Title: Trypanosoma cruzi Tc00.1047053508919.140, Eukaryotic translation initiation factor 3 subunit a

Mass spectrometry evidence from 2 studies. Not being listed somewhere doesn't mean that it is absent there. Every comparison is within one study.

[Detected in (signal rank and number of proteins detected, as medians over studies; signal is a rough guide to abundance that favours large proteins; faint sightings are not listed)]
epimastigotes [rank 260 of 7500 (1 study)]
amastigotes [rank 380 of 4700 (1 study)]
trypomastigotes [rank 460 of 3400 (1 study)]
cultured cells [rank 500 of 1900 (1 study)]
cultured cells [rank 550 of 1900 (1 study)]